## APZ42_032145 Alkaline phosphatase, Daphnia magna

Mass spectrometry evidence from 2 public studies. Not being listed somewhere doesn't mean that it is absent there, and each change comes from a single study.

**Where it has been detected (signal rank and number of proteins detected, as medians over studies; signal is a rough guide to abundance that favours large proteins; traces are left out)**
gut | no. 210 of 5000 (1 study)
whole body | no. 480 of 4400 (1 study)
whole organism | no. 830 of 2300 (1 study)